## GDPD1, Lysophospholipase D GDPD1 in Homo sapiens

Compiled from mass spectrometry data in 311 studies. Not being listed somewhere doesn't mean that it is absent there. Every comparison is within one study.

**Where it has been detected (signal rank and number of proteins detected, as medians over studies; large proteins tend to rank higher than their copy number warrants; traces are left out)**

  iPSC-derived neuronal cells: #1300 of 7600 (1 study)
  iPSC-derived neurons: #1300 of 6900 (5 studies, 1100 to 5200)
  patient-derived tumoroids: #1400 of 6600 (1 study)
  white matter: #1500 of 6900 (1 study)
  neurons: #1400 of 5800 (1 study)
  iPSC-derived cortical neurons: #1400 of 5500 (2 studies, 330 to 2500)
  sperm: #1400 of 5000 (5 studies, 1400 to 2000)
  prefrontal cortex: #1900 of 8500 (1 study)
  double-positive cells: #1700 of 5800 (1 study)
  cortical organoids: #1500 of 4900 (4 studies, 1100 to 2000)
  hippocampal graft (Homo sapiens with Mus musculus): #1900 of 7600 (1 study)
  iPSC-derived neural cells: #2100 of 8300 (1 study)
  medulloblastoma tumor: #2100 of 8300 (1 study)
  HEL cells: #1800 of 5500 (1 study)
  cerebral cortex: #1800 of 5600 (3 studies, 1700 to 4300)
  IMR-32 cells: #1400 of 3200 (1 study)
  induced neurons: #2100 of 6700 (4 studies, 1100 to 3100)
  BE(2)-C cells: #2200 of 7400 (1 study)
  Huh7 cells (Homo sapiens with MERS coronavirus): #2100 of 6900 (1 study)
  iPSC-derived dopaminergic neurons: #2400 of 8800 (1 study)
  temporal cortex: #1800 of 4800 (2 studies, 1800 to 1900)
  retinal pigment epithelium: #2200 of 7100 (1 study)
  iPSC-derived midbrain dopaminergic neurons: #2200 of 6800 (2 studies, 1300 to 3100)
  occipital cortex: #1700 of 3800 (1 study)
  LGG275 astrocytoma cells: #2000 of 5300 (1 study)
  SK-N-BE(2) cells: #2300 of 6600 (2 studies, 2300 to 2400)
  Huh7 cells: #2500 of 7400 (7 studies, 910 to 6800)
  pluripotent stem cell-derived neurons: #1900 of 4100 (1 study)
  naive pluripotent stem cells: #2000 of 4300 (1 study)
  SK-N-BE(2) cells (Homo sapiens with Human alphaherpesvirus 3): #2300 of 5600 (1 study)
  differentiated neurons: #1800 of 3200 (1 study)
  cerebral organoids: #2400 of 6100 (6 studies, 1700 to 2700)
  cortical plate: #1600 of 2600 (1 study)
  cerebellum: #1900 of 3500 (4 studies, 1300 to 2600)
  placenta: #1600 of 2500 (1 study)
  Huh7 cells (Homo sapiens with SARS coronavirus): #2600 of 6500 (1 study)
  brain: #2300 of 4900 (4 studies, 1600 to 3200)
  parietal cortex: #2000 of 3700 (1 study)
  testis: #2500 of 5700 (1 study)
  brainstem: #2100 of 4000 (1 study)
  iPSC-derived macrophages: #3200 of 9100 (1 study)
  dentate gyrus: #2400 of 4900 (1 study)
  medulloblastoma: #3000 of 7700 (2 studies, 2100 to 4000)
  iPSC-derived astrocytes: #2700 of 6100 (2 studies, 1300 to 4100)
  brain organoids (Homo sapiens with Oropouche virus): #2500 of 5200 (1 study)
  olfactory bulb: #2000 of 3300 (1 study)
  HEK293T cells (Homo sapiens with Severe acute respiratory syndrome coronavirus 2): #2600 of 5200 (1 study)
  perirhinal cortex: #2500 of 4900 (1 study)
  placental villi (Homo sapiens with Zika virus): #2000 of 3200 (1 study)
  neural progenitor cells: #2900 of 6700 (2 studies, 2700 to 3200)
  SK-N-BE(2)-C cells: #2500 of 4700 (1 study)
  placental villi: #2100 of 3200 (1 study)
  iPSC-derived cardiomyocytes: #3400 of 8500 (2 studies, 3000 to 3800)
  telencephalic organoids: #2800 of 5900 (1 study)
  VCaP cells: #3100 of 7100 (1 study)
  differentiated neural progenitor cells: #2900 of 5900 (1 study)
  frontal cortex: #2800 of 5500 (2 studies, 1500 to 4000)
  high-grade glioma: #2500 of 4600 (1 study)
  SH-SY5Y cells: #3400 of 8400 (6 studies, 1900 to 5300)
  medulla oblongata: #2000 of 2900 (1 study)
  A673 cells: #3000 of 6300 (1 study)
  LNCaP AI cells: #3100 of 6700 (1 study)
  TT cells: #3400 of 8100 (1 study)
  entorhinal cortex: #2700 of 4800 (1 study)
  hippocampus: #2700 of 4800 (3 studies, 2300 to 2800)
  substantia nigra: #2800 of 5000 (2 studies, 2000 to 3600)
  H460 cells: #3100 of 6500 (1 study)
  293T cells: #3400 of 7600 (1 study)
  SW1463 cells: #3700 of 8600 (1 study)
  midbrain organoids: #3200 of 6300 (1 study)
  293T cells (Homo sapiens with Severe acute respiratory syndrome coronavirus 2): #3500 of 7600 (1 study)
  GP2d cells: #3300 of 6700 (1 study)
  D283 Med cells: #4000 of 9600 (1 study)
  HEK293 cells: #3500 of 7100 (27 studies, middle half 2900 to 4000)
  temporal lobe: #2600 of 3800 (1 study)
  HEK293T cells: #3500 of 7100 (19 studies, middle half 2900 to 4200)
  urothelial cells: #3700 of 7500 (1 study)
  pancreatic duct-like organoids: #3000 of 5000 (2 studies, 2300 to 3600)
  premotor cortex: #2600 of 3700 (1 study)
  Huh7 cells (Homo sapiens with Severe acute respiratory syndrome coronavirus 2): #3700 of 7600 (1 study)
  urothelial cells (Homo sapiens with BK polyomavirus): #3800 of 7500 (1 study)
  COR-L24 cells: #4000 of 8500 (1 study)
  craniopharyngioma: #3100 of 5300 (1 study)
  LNCaP cells: #3500 of 6400 (4 studies, 1100 to 4000)
  HCT116 cells: #3600 of 6700 (14 studies, middle half 3500 to 4300)
  Flp-In T-REx 293 cells: #4000 of 8300 (1 study)
  embryonic stem cells: #4200 of 9300 (2 studies, 2800 to 5700)
  T-REx-293 cells: #3700 of 7100 (2 studies, 3500 to 4000)
  RKO cells: #3500 of 5900 (3 studies, 2000 to 4200)
  NB1 cells: #4100 of 8300 (2 studies, 3500 to 4800)
  liver: #3100 of 4600 (1 study)
  intestinal organoid monolayers (Homo sapiens with microbial community): #3700 of 6300 (1 study)
  HAP1 cells: #3900 of 7100 (7 studies, 2800 to 5800)
  iPSC-derived cardiac cells: #3800 of 6800 (1 study)
  embryoid bodies: #4500 of 9500 (1 study)
  jejunal enterocytes: #3700 of 6200 (1 study)
  A549 cells: #4100 of 7600 (4 studies, 3300 to 4400)
  HEL92.1.7 cells: #3600 of 5800 (1 study)
  blastocyst: #3600 of 5800 (1 study)
  QBI-293 cells: #4000 of 7000 (1 study)
  breast tumor: #4000 of 6700 (1 study)
  HepG2 cells: #4300 of 8000 (10 studies, middle half 3700 to 5000)
  hESC-derived organoids: #4100 of 7200 (1 study)
  K562 cells: #4100 of 7100 (13 studies, middle half 3500 to 4600)
  pancreatic islets: #4100 of 6900 (1 study)
  monocyte-derived macrophages: #3900 of 6300 (2 studies, 3800 to 4000)
  PC-3 cells: #4700 of 9000 (1 study)
  CA1 region of hippocampus: #3700 of 5300 (1 study)
  MDA-MB-231 cells: #4300 of 7200 (2 studies, 2900 to 5600)
  HEK293 Flp-In cells: #4600 of 8400 (1 study)
  mobilized peripheral blood CD34+ cells: #4600 of 8300 (1 study)
  iPSC-derived endothelial cells: #4200 of 6700 (1 study)
  astrocytes (Homo sapiens with Severe acute respiratory syndrome coronavirus 2): #3900 of 5600 (1 study)
  induced hepatocytes: #4000 of 5900 (1 study)
  SUM159PT cells: #4400 of 7200 (1 study)
  PSN1 cells: #4900 of 8900 (1 study)
  prostate cancer cells: #5100 of 9600 (1 study)
  2-cell embryo: #4100 of 6100 (1 study)
  KCNR cells: #4900 of 8700 (1 study)
  SET-2 cells: #4100 of 5900 (1 study)
  A375 cells: #4900 of 8600 (2 studies, 4800 to 5000)
  pancreatic neuroendocrine neoplasm: #4500 of 7000 (1 study)
  trophectoderm-like cells: #5000 of 8600 (1 study)
  HFFF2 cells (Homo sapiens with Human betaherpesvirus 5): #4400 of 6800 (1 study)
  iPSC-derived astrocytes (Homo sapiens with JC polyomavirus): #4700 of 7600 (1 study)
  H1299 cells: #4700 of 7500 (2 studies, 4400 to 5000)
  MCF7 cells: #5000 of 8600 (3 studies, 3000 to 5500)
  renal proximal tubular epithelial cells: #4700 of 7500 (1 study)
  proximal tubular epithelial cells: #4400 of 6400 (1 study)
  NALM-6 cells: #5000 of 8100 (1 study)
  Ramos cells: #4500 of 6700 (2 studies, 4500 to 4600)
  KYSE-270 cells: #5000 of 8300 (1 study)
  N/TERT-1 keratinocytes: #4600 of 6900 (1 study)
  HFFF-TERT fibroblasts (Homo sapiens with Human betaherpesvirus 5): #4900 of 7800 (1 study)
  glioma stem cells: #5200 of 8500 (2 studies, 4500 to 5800)
  EBC-1 cells: #4700 of 7100 (1 study)
  renal proximal tubular epithelial cells (Homo sapiens with BK polyomavirus): #4900 of 7500 (1 study)
  iPSC-derived midbrain progenitor cells: #4700 of 6700 (1 study)
  SK-MEL-28 cells: #5900 of 11000 (1 study)
  induced pluripotent stem cells: #5100 of 7900 (5 studies, 4300 to 5600)
  A549 cells (Homo sapiens with Influenza A virus): #5300 of 8600 (1 study)
  lung: #5400 of 8800 (1 study)
  OV231 cells: #4900 of 7200 (1 study)
  pancreatic tumor: #5100 of 7600 (1 study)
  gastric cancer cell lines: #5100 of 7500 (1 study)
  LS180 cells: #6100 of 11000 (1 study)
  placenta barrier model: #5000 of 7200 (1 study)
  SW620 cells: #5300 of 7900 (1 study)
  MIA PaCa-2 cells: #5300 of 7800 (2 studies, 4900 to 5800)
  NCI-H2030 cells: #5400 of 7900 (1 study)
  MAST109 cells: #5700 of 8700 (1 study)
  mammary xenograft tumor (Homo sapiens with Mus musculus): #5500 of 8100 (1 study)
  cultured cancer cells: #5600 of 8300 (1 study)
  leukemic stem/progenitor cells: #5500 of 7800 (1 study)
  BT-20 cells: #5600 of 8100 (1 study)
  Mast97 cells: #5800 of 8700 (1 study)
  MDA-MB-468 cells: #6500 of 11000 (1 study)
  foreskin fibroblasts: #6000 of 9000 (1 study)
  NCI-H660 cells: #6300 of 9500 (1 study)
  Merkel cell carcinoma xenograft tumor (Homo sapiens with Mus musculus): #7100 of 11000 (1 study)

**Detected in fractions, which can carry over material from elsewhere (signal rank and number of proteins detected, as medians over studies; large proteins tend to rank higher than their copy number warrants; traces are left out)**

  HEK293T cells, REEP5-positive ER membrane vesicles: #470 of 3700 (1 study)
  fetal cortex cerebroids, insoluble extracellular matrix fraction: #590 of 2500 (1 study)
  NGP cells, plasma membrane: #910 of 5500 (1 study)
  neuroblastoma xenograft, plasma membrane: #800 of 4300 (1 study)
  IMR-5 cells, plasma membrane: #840 of 4500 (1 study)
  lung adenocarcinoma cell lines, membranes: #600 of 2200 (1 study)
  brain white matter, myelin: #1100 of 4600 (1 study)
  NB-EBC1 cells, plasma membrane: #1300 of 5000 (1 study)
  retina, RIPA buffer extract: #1400 of 4600 (1 study)
  angular gyrus, sarkosyl-insoluble fraction: #1800 of 7500 (1 study)
  HEK293 cells, mitochondria: #1800 of 7000 (2 studies, 1600 to 2100)

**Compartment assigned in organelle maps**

  endoplasmic reticulum: Flp-In 293 cells, HEK293 cells, iNeurons
  endoplasmic reticulum, including peroxisome: HCC827 cells, NCI-H322 cells

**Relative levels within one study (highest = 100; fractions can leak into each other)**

  biliary tract cancer cell lines 100, prostate cancer cell lines 79, lung cancer cell lines 68, thyroid cancer cells 65, down to pleura cancer cell lines 23
  HCC1419 cells 100, CAL-51 cells 86, T47D cells 84, HCC1143 cells 64, down to BT-20 cells 39
  SUM185PE cells 100, HCC1599 cells 96, HCC2157 cells 58, MDA-MB-468 cells 54, down to HCC1937 cells 37
  MOLT-13 cells 100, KARPAS-45 cells 95, MOLT-14 cells 94, ALL-PO cells 83, down to COG-LL-356h cells 26
  TT cells 100, COR-L24 cells 80, KYSE-270 cells 35
  HEK293T cells 100, SK-N-AS cells 18, Jurkat cells 14, CAL-33 cells 3
  HEK293T cells 100, HCT116 cells 63, U2OS cells 32, RPE1 cells 9
  PLC/PRF/5 cells 100, Hep3B cells 59, Huh7 cells 48, HepG2 cells 47, down to SNU-182 cells 13
  K562 cells 100, NCI-H2030 cells 36, LPS141 cells 31, Jurkat cells 26, down to SK-MEL-2 cells 20
  LNCaP cells 100, HepG2 cells 47, RKO cells 28, K562 cells 13, down to GAMG cells 2
  PLC/PRF/5 cells 100, Hep3B cells 60, Huh7 cells 48, HepG2 cells 47, down to SNU-182 cells 13
  fractions of HEK293T cells: REEP5-positive ER membrane vesicles 100, microsomes 13, whole 8

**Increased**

  gefitinib (48 h) vs untreated, both with BCL6 siRNA [human A431 epidermoid carcinoma cells]: 1.4-fold (n=3)
  cisplatin vs dimethylformamide vehicle [human A549 lung carcinoma cells]: 1.5-fold (n=5)
  triple-negative breast tumor vs matched adjacent non-tumor tissue [surgically resected breast tissue from patients with triple-negative breast cancer]: 2-fold (n=9)
  day 25 vs day 0 of differentiation [human cerebral organoids derived from stem cells]: 1.8-fold (n=4)
  day 43 vs day 0 of differentiation [human cerebral organoids derived from stem cells]: 1.5-fold (n=4)
  day 70 vs day 0 of differentiation [human cerebral organoids derived from stem cells]: 1.8-fold (n=4)
  day 120 vs day 0 of differentiation [human cerebral organoids derived from stem cells]: 1.9-fold (n=4)
  Torin plus ATR inhibitor vs Torin alone [cultured human cells (FamC set)]: 1.3-fold (n=4)
  Torin plus ATR inhibitor vs Torin alone [cultured human cells (FamB set)]: 1.5-fold (n=4)
  14 days of differentiation (PBS) vs undifferentiated [human neural stem cells differentiated in culture for 14 days vs human neural stem cells in culture]: 3.6-fold (n=3)
  30 days of differentiation vs undifferentiated stem cells [human neocortex-derived neuroepithelial stem cell cultures]: 64-fold (n=3)
  60 days of differentiation vs undifferentiated stem cells [human neocortex-derived neuroepithelial stem cell cultures]: 98-fold (n=3)
  90 days of differentiation vs undifferentiated stem cells [human neocortex-derived neuroepithelial stem cell cultures]: 80-fold (n=3)
  120 days of differentiation vs undifferentiated stem cells [human neocortex-derived neuroepithelial stem cell cultures]: 17-fold (n=2)
  WEHI-092 (10 µM, 6 h) vs DMSO [human DLD-1 colorectal cancer cells]: 1.5-fold (n=5)
  WEHI-092 (6 h) vs DMSO [human DLD-1 colorectal adenocarcinoma cells]: 1.5-fold (n=5)
  embryoid bodies vs iPSCs [embryoid bodies differentiated from human hi12 iPSCs vs human hi12 induced pluripotent stem cells]: 1.6-fold (n=3)
  embryoid body differentiation vs undifferentiated stem cells [embryoid bodies differentiated from human H9 embryonic stem cells vs human H9 embryonic stem cells]: 1.4-fold (n=3)
  HNF4A DNA-binding domain deletion vs wild type, at day 9 [hepatic progenitor cells (day 9 of differentiation) derived from human embryonic stem cells]: 1.6-fold (n=4)
  PHD2 and GSTP1 double knockout vs control [human HT29 colorectal cancer cells]: 1.7-fold (n=3)
  induced hepatocytes vs iPSCs, both control [induced hepatocytes differentiated from human iPSCs in culture vs human induced pluripotent stem cells]: 2.1-fold (n=5)
  Ngn2-induced neurons (18 days) vs hiPSCs [human hiPSC-derived Ngn2-induced neurons vs human hiPSCs]: 27-fold (n=2)
  day 8 vs day 0 of neuronal differentiation [H9 human embryonic stem cells differentiating into induced neurons by NGN2 induction]: 2.4-fold (n=2)
  day 10 vs day 0 of neuronal differentiation [H9 human embryonic stem cells differentiating into induced neurons by NGN2 induction]: 3.1-fold (n=2)
  day 12 vs day 0 of neuronal differentiation [H9 human embryonic stem cells differentiating into induced neurons by NGN2 induction]: 3.7-fold (n=2)
  9 days of differentiation vs undifferentiated iPSCs [human iPSC-derived NGN2-induced glial-free excitatory neurons (igNeurons) differentiated from iPSCs]: quantified only in Day 9 (n=3)
  day 40 neurons vs undifferentiated iPSCs [human iPSC-derived NGN2-induced glial-free excitatory neurons (igNeurons) differentiated from iPSCs]: quantified only in Day 40 (n=3)
  day 7 of neuronal induction vs undifferentiated iPSCs [human iPSC-derived cells carrying doxycycline-inducible NGN2, cultured feeder-free]: 14-fold (n=3)
  day 14 of neuronal induction vs undifferentiated iPSCs [human iPSC-derived cells carrying doxycycline-inducible NGN2, cultured feeder-free]: 16-fold (n=3)
  iPSC 201B7 vs parental dermal fibroblasts [human induced pluripotent stem cells 201B7 vs human dermal fibroblasts HDF1388 in culture]: 2.4-fold (n=3)
  day 3 of neuronal differentiation vs undifferentiated iPSCs [human KOLF2.1J iPSCs differentiated into neurons in culture]: 1.8-fold (n=5)
  day 7 of neuronal differentiation vs undifferentiated iPSCs [human KOLF2.1J iPSCs differentiated into neurons in culture]: 10-fold (n=5)
  day 10 of neuronal differentiation vs undifferentiated iPSCs [human KOLF2.1J iPSCs differentiated into neurons in culture]: 12-fold (n=5)
  day 14 of neuronal differentiation vs undifferentiated iPSCs [human KOLF2.1J iPSCs differentiated into neurons in culture]: 13-fold (n=5); this study has 2 more such comparisons
  day 5 vs day 0 of doxycycline-induced NGN3 differentiation [human NGN3-inducible iPSC-derived neurons (NGN3m line) differentiated in culture]: quantified only in Day 5 (n=3)
  day 4 of differentiation vs day 0 iPSCs [human Ff-I01 iPSCs differentiated into hepatocyte-like cells in 2D culture]: 3.4-fold (n=2)
  day 7 of differentiation vs day 0 iPSCs [human Ff-I01 iPSCs differentiated into hepatocyte-like cells in 2D culture]: 3.6-fold (n=3)
  day 9 of differentiation vs day 0 iPSCs [human Ff-I01 iPSCs differentiated into hepatocyte-like cells in 2D culture]: 3.4-fold (n=3)
  day 11 of differentiation vs day 0 iPSCs [human Ff-I01 iPSCs differentiated into hepatocyte-like cells in 2D culture]: 3-fold (n=3); this study has 3 more such comparisons
  apical-out suspension culture vs Matrigel culture, both in differentiation medium for 6 days [human jejunal enteroids derived from adult stem cells]: 4.7-fold (n=4)
  imatinib-resistant ImR vs parental K562, both drug-free [human K562 chronic myeloid leukemia cells and their imatinib-resistant derivative ImR]: 1.7-fold (n=4)
  LNCaP prostate cancer cells vs benign RWPE-1 cells, both in MEM [human LNCaP prostate cancer cells vs human RWPE-1 benign prostate epithelial cells]: 2.7-fold (n=3)
  compound T (48 h) vs DMSO [human LNCaP cells]: 1.7-fold (n=3)
  day 15 of differentiation vs day 0, wild type [human LUHMES cells differentiated towards neurons in culture]: 21-fold (n=3)
  CD44 siRNA knockdown vs control [human MDA-MB-231 breast cancer cells]: 1.4-fold (n=3)
  palbociclib (7 days) vs DMSO, in serum-containing medium [human MDA-MB-231 breast cancer cells]: 1.5-fold (n=2)
  palbociclib (7 days) vs DMSO, serum-free medium for the last 24 h [human MDA-MB-231 breast cancer cells]: 1.3-fold (n=3)
  CD44 siRNA knockdown vs control [human MDA-MB-468 breast cancer cells]: 1.4-fold (n=3)
  IFN-γ (48 h) vs no IFN-γ, both with negative control siRNA [human NCI-H1944 lung adenocarcinoma cells]: 1.5-fold (n=3)
  IFN-γ (48 h) vs no IFN-γ, both with PTP4A1 siRNA [human NCI-H1944 lung adenocarcinoma cells]: 1.6-fold (n=3)
  DOT1L inhibitor plus EZH2 inhibitor vs DMSO [human OCI-Ly18 diffuse large B cell lymphoma cells]: 1.6-fold (n=4)
  doxycycline-induced CDS2 knockout vs DMSO vehicle [human OMM2.5 uveal melanoma cells expressing Cas9 with a doxycycline-inducible CDS2 sgRNA]: 1.7-fold (n=3)
  sotorasib (3 days) vs DMSO [human pancreatic ductal adenocarcinoma cells]: 1.7-fold (n=3)
  JWJ-01-306 (3 days) vs DMSO [human pancreatic ductal adenocarcinoma cells]: 1.6-fold (n=3)
  sotorasib (5 days) vs DMSO [human pancreatic ductal adenocarcinoma cells]: 1.5-fold (n=3)
  day 59 duct-like organoids vs day 13 pancreatic progenitors [pancreatic cells differentiated in vitro from human embryonic stem cell line HUES8]: 2.5-fold (n=3)
  500 nM brequinar (7 days) vs DMSO [human PaTu-8902 pancreatic cancer cells]: 1.6-fold (n=3)
  5 uM brequinar (7 days) vs DMSO [human PaTu-8902 pancreatic cancer cells]: 3.1-fold (n=3)
  compound T (48 h) vs DMSO [human PC3 cells]: 1.8-fold (n=3)
  day 3 vs day 0 of neuronal induction, 2D culture [human ReNcell neural stem cells differentiated into neurons]: 2-fold (n=2)
  day 8 vs day 0 of neuronal induction, 2D culture [human ReNcell neural stem cells differentiated into neurons]: 3.9-fold (n=2)
  day 18 vs day 0 of neuronal induction, 2D culture [human ReNcell neural stem cells differentiated into neurons]: 2.9-fold (n=2)
  day 3 vs day 0 of neuronal induction, 3D culture [human ReNcell neural stem cells differentiated into neurons]: 1.7-fold (n=2); this study has 2 more such comparisons
  10 µM TBBPA vs DMSO (8 days) [in vitro differentiated human SGBS adipocytes]: 2.3-fold (n=4)
  differentiated vs undifferentiated, wild type [human SH-SY5Y neuroblastoma cells]: 3-fold (n=3)
  FT671 vs DMSO, undifferentiated [human SH-SY5Y neuroblastoma cells]: quantified only in Undiff FT671 (n=3)
  retinoic acid in 10% FBS for 6 days vs undifferentiated [human SH-SY5Y neuroblastoma cells]: 3.8-fold (n=3)
  retinoic acid then retinoic acid plus TPA in 10% FBS for 6 days vs undifferentiated [human SH-SY5Y neuroblastoma cells]: 5.8-fold (n=3)
  retinoic acid in 3% FBS for 6 days vs undifferentiated [human SH-SY5Y neuroblastoma cells]: 3.9-fold (n=3)
  retinoic acid then retinoic acid plus TPA in 3% FBS for 6 days vs undifferentiated [human SH-SY5Y neuroblastoma cells]: 4.8-fold (n=3)
  differentiation for 10 days vs undifferentiated, wild type [human SH-SY5Y neuroblastoma cells]: 5.2-fold (n=3)
  EZH2 inhibitor vs DMSO [human SU-DHL-6 diffuse large B cell lymphoma cells]: 1.5-fold (n=4)
  DOT1L inhibitor plus EZH2 inhibitor vs DMSO [human SU-DHL-6 diffuse large B cell lymphoma cells]: 1.8-fold (n=4)
  2% DMSO vs N2B27 medium without DMSO [human naive pluripotent stem cells differentiated in 2D culture toward trophectoderm]: 1.9-fold
  TBXT-inhibiting DARPin D4 vs control DARPin E3_5, both with non-targeting sgRNA [human UM-Chor1 chordoma cells expressing Cas9]: 2.1-fold (n=3)
  TBXT-inhibiting DARPin D4 vs control DARPin E3_5, both with IGFBP3 knockout [human UM-Chor1 chordoma cells expressing Cas9]: 1.7-fold (n=3)
  TA shRNA knockdown vs no knockdown, both with doxycycline for 9 days [human WaGa Merkel cell carcinoma cells]: 2.3-fold (n=3)
  TA shRNA knockdown vs wild type (10 days) [human WaGa Merkel cell carcinoma cells]: 1.8-fold (n=3)

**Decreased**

  nsp15 K290A EndoU mutant vs wild-type SARS-CoV-2 (72 h) [human stem cell-derived lung alveolar type II epithelial cells]: 1.6-fold (n=3)
  STBD1 siRNA knockdown vs control siRNA [human clear cell renal cell carcinoma (ccRCC) cell line cells]: 1.7-fold (n=3)
  schizophrenia patient-derived vs healthy control-derived [cerebral organoids (35-40 days in vitro) differentiated from human induced pluripotent stem cells]: 1.3-fold (n=8)
  Torin vs DMSO [cultured human cells (FamC set)]: 1.3-fold (n=4)
  CSC-enriched spheroids in serum-free 3D culture vs adherent parental cells in serum-containing medium [human HCT116 colorectal cancer cells]: 2.4-fold (n=3)
  Orf9b expression vs mock, in TOM70 knockdown cells [human HEK293 cells grown on glucose medium]: quantified only in TOM70 KD mock (n=4)
  Torin2 (24 h) vs DMSO [human HMC3 microglial cells]: 2.3-fold (n=3)
  50 µM mitragynine (24 h) vs DMSO vehicle [human HT-29 colorectal adenocarcinoma cells]: quantified only in vehicle control (n=5)
  day 4 vs day 0 of neuronal differentiation [H9 human embryonic stem cells differentiating into induced neurons by NGN2 induction]: 1.4-fold (n=2)
  passage 0 vs day 17 of differentiation [human induced pluripotent stem cells differentiated into keratinocytes in culture]: 2.2-fold (n=5)
  CL1-5 cell line vs CL1-0 cell line [membrane proteins from human lung adenocarcinoma cell lines]: 4.5-fold (n=3)
  squamous cell carcinoma vs adenocarcinoma [early-stage non-small cell lung cancer tumours]: 1.4-fold (n=32)
  long-term estrogen-deprived (LTED) vs parental, both serum-starved and unstimulated [human MCF7 breast cancer cells]: 2.5-fold (n=3)
  day 120 vs day 40 in hSYN1::dTomato+ neurons [hSYN1::dTomato-positive cells FACS-sorted from telencephalic organoids grown from human H9 dual reporter stem cells]: 1.5-fold (n=3)
  signet ring carcinoma cells vs non-cancerous epithelial cells [laser-microdissected cells from formalin-fixed prostate tissue of a patient with signet ring cell carcinoma]: 2.8-fold (n=3)
  JNJ-64619178 plus indisulam (96 h) vs DMSO [human PSN1 pancreatic cancer cells]: 1.7-fold (n=8)
  48 h after enzymatic dissociation vs undissociated monolayer [human induced pluripotent stem cell-derived retinal pigment epithelium monolayers]: 1.5-fold (n=3)

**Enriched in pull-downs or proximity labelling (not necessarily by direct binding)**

  TXNDC15-GFP pull-down vs control IP [GFP pull-downs from human cultured epithelial cells]: quantified only in TXNDC15-GFP IP (n=2)
  N-terminally FLAG-HA-tagged FAM98B pull-down vs parental cells without construct [anti-FLAG pull-downs from human HEK Flp-In T-REx 293 cells]: 2.3-fold (n=3)
  ZDHHC7(L57G) vs wild-type ZDHHC7, both labelled with 20-Bz probe [probe-labelled, click-enriched proteins from human HEK293T cells overexpressing ZDHHC7]: quantified only in L57G mutant (n=4)
  FAM134B BiCAP pull-down vs control vector pull-down, both with Torin 1 [anti-GFP BiCAP pull-downs from human HEK293T cells co-expressing V1 and V2 constructs]: quantified only in FAM134B Torin (n=3)
  PLD3-FLAG pull-down vs untagged PLD3 control [anti-FLAG pull-downs from human HEK293T cells co-expressing PLD3 and FICD]: quantified only in PLD3-FLAG bait (n=3)
  TOMM22-FLAG pull-down vs empty vector pull-down, both after tBu-PhoX crosslinking [anti-FLAG pull-downs from mitochondria of human HEK293T cells]: 4.9-fold (n=5)
  ER-tag anti-HA IP vs control-tag IP [human HEK293T cells expressing EMC3-mScarlet epitope-tag constructs]: 210-fold (n=3)
  673A-Ald probe pull-down vs DMSO no-probe control [streptavidin pull-downs from human cells with doxycycline-induced NRAS Q61R expression after 14 days of senescence induction]: quantified only in 673A-Ald probe (n=4)

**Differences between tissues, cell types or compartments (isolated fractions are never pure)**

  density fraction 4 (endo-lysosomal-enriched EVs) vs fraction 1 (plasma membrane-enriched EVs) [extracellular vesicles isolated by density gradient from postmortem brain tissue of individuals with Alzheimer's disease]: 1.8-fold higher (n=8)
  density fraction 7 (mitochondria-enriched EVs) vs fraction 4 (endo-lysosomal-enriched EVs) [extracellular vesicles isolated by density gradient from postmortem brain tissue of individuals with Alzheimer's disease]: 2-fold higher (n=8)
  density fraction 8 vs fraction 1 [extracellular vesicles isolated by density gradient from postmortem brain tissue of individuals with Alzheimer's disease]: 2.9-fold higher (n=5)
  membrane/organelle fraction vs cytosol, resting cells [Homo sapiens CD4+ T cells]: 2.4-fold higher (n=3)
  microsomes vs cell lysate [human HEK293T cells expressing cleavable epitope-tagged REEP5]: 1.5-fold higher (n=3)
  MoVes vs small EVs [extracellular vesicles from human MDA-MB-231 breast cancer cells]: 4.1-fold higher (n=3)
  nucleus vs cytosol [human neural stem cells]: 1.7-fold higher (n=4)
  hSYN1::dTomato+ neurons vs SOX2::EGFP+ progenitors at day 40 [Homo sapiens]: 2.2-fold higher (n=3)
  hSYN1::dTomato+ neurons vs SOX2::EGFP+ progenitors at day 60 [Homo sapiens]: 1.7-fold higher (n=3)
  hSYN1::dTomato+ neurons vs SOX2::EGFP+ progenitors at day 90 [Homo sapiens]: 1.5-fold higher (n=3)
  hSYN1::dTomato+ neurons vs SOX2::EGFP+ progenitors at day 120 [Homo sapiens]: 1.5-fold higher (n=3)